== ech1 (Delta(3,5)-Delta(2,4)-dienoyl-CoA isomerase, mitochondrial), Danio rerio ==

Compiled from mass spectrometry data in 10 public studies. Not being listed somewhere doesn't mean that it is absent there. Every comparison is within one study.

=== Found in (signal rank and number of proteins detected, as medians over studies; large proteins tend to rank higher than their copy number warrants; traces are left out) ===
liver: rank 450 of 3000 (2 studies, 380 to 520)
PAC2 cells: rank 700 of 6400 (1 study)
ventricle: rank 640 of 5000 (1 study)
larva: rank 730 of 3700 (2 studies, 440 to 1000)
atrium: rank 900 of 5300 (1 study)
heart: rank 590 of 1200 (1 study)
sperm: rank 1500 of 4700 (1 study)
larval trunk: rank 2500 of 5700 (1 study)

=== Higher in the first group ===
whole eyes of adult zebrafish; bbs1 knockout vs wild type: 3.3x (n=4)
zebrafish PAC2 embryonic cell line cultured cells; day 28 (late stationary phase) vs day 4 (early exponential phase): 2x (n=3)
zebrafish PAC2 embryonic cell line cultured cells; day 18 (early stationary phase) vs day 7 (mid-exponential phase): 1.9x (n=3)